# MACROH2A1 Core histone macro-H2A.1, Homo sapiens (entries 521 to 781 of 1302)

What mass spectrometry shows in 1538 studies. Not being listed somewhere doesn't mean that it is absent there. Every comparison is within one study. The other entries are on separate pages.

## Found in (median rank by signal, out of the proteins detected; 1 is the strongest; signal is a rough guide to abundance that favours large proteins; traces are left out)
- BT-549 cells; no. 560 of 5900 (4 studies, 360 to 790)
- melanoma tumor; no. 380 of 2700 (1 study)
- urothelial cells; no. 640 of 7500 (1 study)
- KGN cells; no. 480 of 4100 (3 studies, 390 to 560)
- terminal ileum; no. 290 of 1500 (1 study)
- JJN-3 cells; no. 690 of 8400 (1 study)
- U2OS cells; no. 510 of 4700 (18 studies, middle half 370 to 640)
- skull; no. 480 of 4200 (2 studies, 460 to 510)
- leukocytes; no. 220 of 880 (1 study)
- SNU-387 cells; no. 600 of 6300 (2 studies, 320 to 870)
- mature monocyte-derived dendritic cells (Homo sapiens with human herpesvirus 1); no. 460 of 3800 (1 study)
- B cells; no. 400 of 2900 (3 studies, 280 to 460)
- iPSC-derived neural stem cells (Homo sapiens with Dengue virus); no. 290 of 1500 (1 study)
- WM-266-4 cells; no. 380 of 2500 (1 study)
- glomerulus; no. 310 of 1600 (6 studies, 220 to 400)
- naive B cells; no. 320 of 1800 (1 study)
- BxPC-3 cells; no. 440 of 3300 (3 studies, 440 to 500)
- colon organoids; no. 530 of 4800 (2 studies, 260 to 800)
- Hs 578T cells; no. 580 of 5600 (2 studies, 340 to 810)
- bronchial epithelial cells (Homo sapiens with Severe acute respiratory syndrome coronavirus 2); no. 560 of 5400 (1 study)
- NCI-H1568 cells; no. 650 of 7200 (1 study)
- RD cells; no. 680 of 7700 (2 studies, 630 to 730)
- Patu-T cells; no. 410 of 2800 (1 study)
- urothelial cells (Homo sapiens with BK polyomavirus); no. 670 of 7500 (1 study)
- muscle-tendon tissue; no. 430 of 3000 (1 study)
- HK-2 cells (Homo sapiens with Severe acute respiratory syndrome coronavirus 2); no. 520 of 4300 (1 study)
- distal colon; no. 310 of 1600 (1 study)
- left ventricle; no. 590 of 5600 (4 studies, 440 to 1400)
- middle temporal gyrus; no. 460 of 3200 (1 study)
- PeTa cells; no. 490 of 3700 (1 study)
- intervertebral disc (Homo sapiens with Mycobacterium tuberculosis); no. 300 of 1400 (1 study)
- OPM-2 cells; no. 720 of 8100 (1 study)
- proximal colon; no. 320 of 1600 (1 study)
- skeletal muscle organoids; no. 240 of 920 (1 study)
- WI-38 cells; no. 400 of 2500 (1 study)
- CD4+ CAR-T cells; no. 580 of 5100 (1 study)
- dermis; no. 340 of 1800 (2 studies, 310 to 370)
- interventricular septum; no. 600 of 5400 (1 study)
- HCT-15 cells; no. 590 of 5400 (1 study)
- UM-UC-3 cells; no. 520 of 4100 (2 studies, 500 to 550)
- gingival crevicular fluid (Homo sapiens with microbial community); no. 400 of 2500 (1 study)
- ABC-1 cells; no. 470 of 3300 (1 study)
- Huh7 cells (Homo sapiens with MERS coronavirus); no. 680 of 6900 (1 study)
- placenta barrier model; no. 690 of 7000 (1 study)
- gingival crevicular fluid; no. 240 of 880 (1 study)
- mammary gland; no. 260 of 950 (1 study)
- kidney cortex; no. 460 of 3100 (3 studies, 310 to 510)
- Kasumi-1 cells; no. 560 of 4500 (3 studies, 85 to 860)
- brainstem; no. 530 of 4000 (1 study)
- HFF-1 cells; no. 580 of 4700 (4 studies, 410 to 710)
- U-87 MG cells; no. 600 of 5200 (4 studies, 390 to 830)
- pericytes (Homo sapiens with Human immunodeficiency virus 1 with Severe acute respiratory syndrome coronavirus 2); no. 680 of 6500 (1 study)
- LN-229 cells; no. 370 of 2000 (2 studies, 370 to 380)
- WPMY-1 cells; no. 470 of 3100 (1 study)
- uterosacral ligament; no. 250 of 870 (1 study)
- OV81.2 cells; no. 720 of 7200 (1 study)
- trophectoderm stem cells; no. 470 of 3000 (1 study)
- iPSC-derived neural stem cells; no. 330 of 1500 (1 study)
- C3A cells; no. 500 of 3400 (1 study)
- skeletal muscle myotubes; no. 500 of 3400 (2 studies, 320 to 690)
- HBLAK cells; no. 420 of 2400 (1 study)
- colon mucosa; no. 530 of 3700 (4 studies, 320 to 610)
- mammary xenograft tumor (Homo sapiens with Mus musculus); no. 780 of 8100 (1 study)
- carotid atherosclerotic plaque; no. 580 of 4400 (1 study)
- sensorimotor cortex; no. 490 of 3200 (1 study)
- tubulointerstitium; no. 310 of 1300 (1 study)
- Hep3B2.1-7 cells; no. 700 of 6600 (1 study)
- fibroblasts (Homo sapiens with human cytomegalovirus); no. 710 of 6600 (1 study)
- MD55A3 cells; no. 760 of 7700 (1 study)
- cartilage chondrocytes; no. 480 of 3100 (1 study)
- HPAC cells; no. 430 of 2400 (3 studies, 360 to 630)
- head and neck squamous cell carcinoma tumor; no. 840 of 9200 (1 study)
- PC-3 cells; no. 670 of 5800 (10 studies, middle half 640 to 790)
- iPS cells; no. 510 of 3400 (5 studies, 380 to 1100)
- NCI-H1975 cells; no. 660 of 5500 (2 studies, 640 to 670)
- pericytes (Homo sapiens with Severe acute respiratory syndrome coronavirus 2); no. 710 of 6500 (1 study)
- RC-K8 cells; no. 780 of 7800 (1 study)
- BT12 cells; no. 430 of 2400 (1 study)
- peripheral nerve; no. 190 of 450 (1 study)
- RPTEC/TERT1 cells; no. 510 of 3300 (2 studies, 480 to 540)
- Caki-1 cells; no. 420 of 2200 (3 studies, 350 to 790)
- RPE1 cells; no. 490 of 3000 (5 studies, 390 to 880)
- BJ-5ta cells; no. 720 of 6400 (1 study)
- skin fibroblasts; no. 580 of 4300 (8 studies, middle half 420 to 750)
- LM2 cells; no. 770 of 7400 (1 study)
- ascending colon; no. 430 of 2300 (1 study)
- lymphoblastoid cells; no. 470 of 2700 (1 study)
- mesenchymal stem cells; no. 630 of 4800 (4 studies, 260 to 1100)
- metastatic tumor; no. 410 of 2100 (1 study)
- Caki-2 cells; no. 420 of 2100 (2 studies, 370 to 460)
- thyroid; no. 400 of 1900 (3 studies, 260 to 620)
- MRC-5 cells; no. 540 of 3500 (3 studies, 500 to 960)
- subcutaneous adipose tissue; no. 570 of 3900 (3 studies, 320 to 590)
- articular cartilage; no. 570 of 3800 (2 studies, 430 to 700)
- Tig120 fibroblasts; no. 540 of 3500 (1 study)
- tumor pericytes; no. 690 of 5600 (1 study)
- Ewing sarcoma xenograft tumors (Homo sapiens with Mus musculus); no. 690 of 5600 (1 study)
- HepAD38 cells; no. 610 of 4400 (1 study)
- colorectal cancer organoids; no. 630 of 4600 (4 studies, 340 to 790)
- U251 cells; no. 690 of 5400 (3 studies, 420 to 750)
- cardiac fibroblasts; no. 530 of 3200 (2 studies, 440 to 620)
- myoblasts (Homo sapiens with Zika virus); no. 540 of 3300 (1 study)
- HPAF-II cells; no. 500 of 2700 (3 studies, 250 to 620)
- iPSC-derived cardiomyocyte differentiation culture; no. 630 of 4400 (1 study)
- pancreatic duct-like organoids; no. 620 of 4200 (1 study)
- myoblasts; no. 560 of 3400 (1 study)
- Expi293F cells; no. 560 of 3400 (1 study)
- U1 cells (Homo sapiens with Human immunodeficiency virus 1); no. 790 of 6400 (1 study)
- SUM159PT cells; no. 730 of 5600 (6 studies, 370 to 1100)
- KM12 cells; no. 730 of 5500 (2 studies, 370 to 1100)
- cultured adipocytes; no. 760 of 6000 (1 study)
- bone marrow mesenchymal stem cells; no. 740 of 5500 (2 studies, 510 to 960)
- heart; no. 520 of 2800 (5 studies, 400 to 940)
- HaCaT cells (Homo sapiens with Human alphaherpesvirus 1); no. 750 of 5800 (1 study)
- H1299 cells; no. 850 of 7300 (3 studies, 340 to 2800)
- ECRF24 cells; no. 570 of 3300 (1 study)
- hTERT RPE-1 cells; no. 840 of 7100 (3 studies, 440 to 870)
- brown adipocytes; no. 550 of 3100 (1 study)
- SW1710 cells; no. 510 of 2500 (1 study)
- RD cells (Homo sapiens with Enterovirus A71); no. 520 of 2600 (1 study)
- A-498 cells; no. 740 of 5300 (2 studies, 690 to 790)
- Capan-2 cells; no. 500 of 2400 (3 studies, 110 to 500)
- ACHN cells; no. 590 of 3400 (1 study)
- myotubes; no. 620 of 3700 (2 studies, 290 to 950)
- SUIT-2.028 cells; no. 430 of 1700 (1 study)
- PL45 cells; no. 510 of 2500 (1 study)
- NCI-H23 cells; no. 760 of 5400 (2 studies, 200 to 1300)
- A375R cells; no. 780 of 5600 (1 study)
- gingival fibroblasts (Homo sapiens with Human alphaherpesvirus 1); no. 750 of 5200 (1 study)
- H226 cells; no. 580 of 3100 (1 study)
- cultured breast cell line; no. 860 of 6900 (1 study)
- HFFF-TERT fibroblasts; no. 860 of 6900 (2 studies, 720 to 1000)
- lung alveoli; no. 430 of 1700 (1 study)
- PC-3 and PC-3M cells; no. 540 of 2600 (1 study)
- upper respiratory tract swabs (Homo sapiens with Severe acute respiratory syndrome coronavirus 2); no. 360 of 1200 (1 study)
- surgical drain fluid; no. 430 of 1700 (1 study)
- colon cancer cells; no. 820 of 6100 (1 study)
- amniotic fluid cells; no. 500 of 2200 (2 studies, 280 to 710)
- SW1990 cells; no. 890 of 7000 (1 study)
- NCI-H292 cells; no. 820 of 6000 (1 study)
- left atrial appendage; no. 500 of 2200 (1 study)
- H9 embryonic stem cells; no. 730 of 4600 (1 study)
- olfactory neuroepithelial cells; no. 590 of 2900 (1 study)
- kidney tubulointerstitium; no. 890 of 6800 (1 study)
- HFFF-TERT fibroblasts (Homo sapiens with Vaccinia virus); no. 910 of 6900 (2 studies, 780 to 1000)
- mesangial cells; no. 900 of 6800 (1 study)
- RERF-LC-KJ cells; no. 620 of 3300 (1 study)
- cervix; no. 240 of 460 (1 study)
- glioblastoma; no. 580 of 2700 (6 studies, 220 to 830)
- AML cells; no. 850 of 5800 (4 studies, 19 to 2800)
- meninges; no. 580 of 2800 (2 studies, 520 to 640)
- endothelial cells; no. 570 of 2700 (2 studies, 73 to 1100)
- renal proximal tubular epithelial cells; no. 970 of 7500 (1 study)
- coronary artery endothelial cells; no. 700 of 3900 (4 studies, 270 to 910)
- exocrine pancreas parenchyma; no. 560 of 2500 (1 study)
- MRC-5 cells (Homo sapiens with Simian adenovirus Y25 with Severe acute respiratory syndrome coronavirus 2); no. 870 of 5900 (1 study)
- appendix; no. 510 of 2000 (1 study)
- NCI-H1650 cells; no. 650 of 3300 (1 study)
- prostate; no. 570 of 2500 (4 studies, 230 to 1100)
- peritoneum; no. 200 of 320 (1 study)
- osteosarcoma cells; no. 960 of 7100 (1 study)
- duodenum; no. 420 of 1300 (2 studies, 280 to 550)
- visceral adipose tissue; no. 540 of 2300 (3 studies, 500 to 1100)
- HFFF2 cells (Homo sapiens with Human betaherpesvirus 5); no. 950 of 6800 (1 study)
- ileal surface epithelium; no. 370 of 1100 (1 study)
- RT-112 cells; no. 580 of 2600 (2 studies, 520 to 640)
- epidermis of skin equivalent; no. 700 of 3700 (1 study)
- HEK293T cells (Homo sapiens with Human immunodeficiency virus 1); no. 340 of 890 (1 study)
- HFF-1 cells (Homo sapiens with Monkeypox virus); no. 640 of 3000 (1 study)
- renal proximal tubular epithelial cells (Homo sapiens with BK polyomavirus); no. 1000 of 7500 (1 study)
- follicular fluid; no. 360 of 980 (1 study)
- 3D intestinal model; no. 380 of 1100 (1 study)
- bile; no. 530 of 2000 (2 studies, 370 to 680)
- HPNE cells; no. 820 of 4900 (1 study)
- pancreatic tumor stroma; no. 510 of 1900 (1 study)
- colon goblet cells; no. 970 of 6800 (1 study)
- MO3.13 cells; no. 500 of 1800 (4 studies, 370 to 1200)
- HEK293T cells (Homo sapiens with Human immunodeficiency virus 2); no. 340 of 820 (1 study)
- heart left ventricle; no. 660 of 3100 (5 studies, 480 to 1700)
- breast cell lines; no. 570 of 2300 (1 study)
- hematopoietic stem cells; no. 700 of 3500 (1 study)
- SNU-423 cells; no. 970 of 6600 (1 study)
- CFPAC-1 cells; no. 560 of 2200 (2 studies, 400 to 710)
- pluripotent stem cells; no. 900 of 5600 (1 study)
- prefrontal cortex; no. 1100 of 8500 (1 study)
- VM-Cub-1 cells; no. 580 of 2400 (1 study)
- blastocyst; no. 910 of 5800 (1 study)
- skeletal muscle; no. 560 of 2200 (15 studies, middle half 390 to 930)
- 92-1 cells; no. 650 of 2900 (1 study)
- IMR-90 cells; no. 1000 of 7500 (1 study)
- HFFF2 cells; no. 990 of 6700 (1 study)
- pancreatic stellate cells; no. 800 of 4200 (1 study)
- testicular peritubular cells; no. 620 of 2600 (2 studies, 520 to 720)
- dental pulp stem cells; no. 810 of 4400 (1 study)
- wound fluid; no. 340 of 750 (1 study)
- white matter; no. 690 of 3100 (4 studies, 250 to 1400)
- HPDE cells; no. 620 of 2500 (1 study)
- SGBS preadipocytes; no. 640 of 2600 (1 study)
- liver; no. 850 of 4700 (21 studies, middle half 670 to 1200)
- perirhinal cortex; no. 880 of 4900 (1 study)
- fibroblastic foci; no. 560 of 2000 (2 studies, 460 to 650)
- astrocytes; no. 790 of 4000 (3 studies, 340 to 800)
- CA1 region of hippocampus; no. 920 of 5300 (1 study)
- BeWo b30 cells; no. 800 of 4000 (1 study)
- SCaBER cells; no. 940 of 5400 (1 study)
- NCI-H838 cells; no. 720 of 3100 (1 study)
- NT2 cells; no. 1000 of 6100 (2 studies, 630 to 1400)
- premotor cortex; no. 780 of 3700 (1 study)
- small intestine epithelium; no. 390 of 890 (1 study)
- A549 cells (Homo sapiens with Simian adenovirus Y25 with Severe acute respiratory syndrome coronavirus 2); no. 1000 of 6400 (1 study)
- foreskin fibroblasts; no. 720 of 3000 (3 studies, 540 to 1200)
- adrenal medulla; no. 650 of 2400 (1 study)
- substantia nigra; no. 910 of 4800 (3 studies, 610 to 960)
- EBC-1 cells; no. 940 of 5000 (2 studies, 410 to 1500)
- temporal cortex; no. 920 of 4800 (2 studies, 620 to 1200)
- cerebral cortex; no. 910 of 4600 (6 studies, 77 to 1400)
- 3D intestinal model (Homo sapiens with Entamoeba histolytica); no. 470 of 1200 (1 study)
- brain microvascular endothelial cells; no. 980 of 5300 (3 studies, 820 to 990)
- 1411H cells; no. 620 of 2100 (1 study)
- SEM cells; no. 1200 of 8100 (1 study)
- tumor-associated macrophages; no. 930 of 4700 (2 studies, 370 to 1500)
- Huh7 cells (Homo sapiens with SARS coronavirus); no. 1100 of 6500 (1 study)
- UPMM2 cells; no. 760 of 3000 (1 study)
- ocular surface; no. 560 of 1600 (1 study)
- nasal secretions; no. 520 of 1400 (1 study)
- femoral artery; no. 850 of 3600 (1 study)
- trophectoderm-like cells; no. 1300 of 8600 (1 study)
- internal thoracic artery endothelial cells; no. 780 of 3000 (1 study)
- H1688 cells; no. 660 of 2200 (1 study)
- SiHa cells (Homo sapiens with Human papillomavirus type 16); no. 890 of 3900 (1 study)
- menstrual blood-derived mesenchymal stem cells; no. 510 of 1300 (1 study)
- adipose-derived stem cells; no. 800 of 3100 (1 study)
- HFFF-TERT fibroblasts (Homo sapiens with Human betaherpesvirus 5); no. 1200 of 7000 (2 studies, 910 to 1500)
- cerebellar cortex; no. 490 of 1100 (2 studies, 87 to 890)
- primary hepatocytes; no. 1100 of 5400 (2 studies, 840 to 1300)
- anus; no. 740 of 2600 (1 study)
- SUIT-2 cells; no. 700 of 2300 (2 studies, 520 to 880)
- soleus muscle; no. 1000 of 4700 (2 studies, 590 to 1400)
- embryoid bodies; no. 1200 of 7200 (1 study)
- keratinocytes; no. 940 of 4100 (6 studies, 120 to 2500)
- imBMEP-A cells; no. 870 of 3500 (1 study)
- lymph node perfusate; no. 570 of 1500 (1 study)
- HSMM-C3 cells; no. 950 of 4100 (1 study)
- fibroblasts (Homo sapiens with Murine respirovirus); no. 1300 of 7300 (1 study)
- alveoli; no. 560 of 1400 (1 study)
- giant cell tumor of bone cells; no. 1300 of 7000 (1 study)
- bronchoalveolar lavage fluid; no. 660 of 1900 (4 studies, 220 to 880)
- neural stem cell spheroids; no. 780 of 2600 (1 study)
- 2102Ep cells; no. 860 of 3200 (1 study)
- skeletal muscle fibers; no. 710 of 2100 (6 studies, 470 to 950)
- occipital cortex; no. 950 of 3800 (1 study)
- mature scar; no. 580 of 1400 (1 study)
- saliva; no. 440 of 790 (3 studies, 230 to 440)
- Ewing sarcoma cells; no. 1300 of 7300 (1 study)
- adipocytes; no. 970 of 3700 (2 studies, 680 to 1200)
- osteoblasts; no. 1300 of 7100 (1 study)
- JSQ-3 cells; no. 910 of 3300 (1 study)
- RH36 cells; no. 1000 of 4300 (1 study)
- sural nerve; no. 490 of 920 (1 study)
- HFFF-TERT fibroblasts (Homo sapiens with human cytomegalovirus); no. 1200 of 5800 (1 study)
- parietal cortex; no. 980 of 3700 (1 study)